**TCDM_06910 – Uncharacterized protein, Trypanosoma cruzi [V5BFN7]**

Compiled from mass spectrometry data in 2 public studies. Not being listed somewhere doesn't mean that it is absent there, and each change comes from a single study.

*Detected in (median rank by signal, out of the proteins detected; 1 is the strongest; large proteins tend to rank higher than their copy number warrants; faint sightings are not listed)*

- cultured cells; rank 2400 of 3700 (1 study)

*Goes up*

- Trypanosoma cruzi Sylvio X10 metacyclic trypomastigotes purified from culture vs Trypanosoma cruzi Sylvio X10 epimastigotes from axenic culture; metacyclic trypomastigotes vs epimastigotes: 2.4x (n=4)
- Trypanosoma cruzi Sylvio X10 amastigotes purified from infected H9-C2 cardiomyocyte cultures vs Trypanosoma cruzi Sylvio X10 epimastigotes from axenic culture; amastigotes vs epimastigotes: 2.2x (n=4)
- Trypanosoma cruzi Sylvio X10 cell culture-derived trypomastigotes from infected H9-C2 cardiomyocyte cultures vs Trypanosoma cruzi Sylvio X10 epimastigotes from axenic culture; cell-derived trypomastigotes vs epimastigotes: 2.2x (n=4)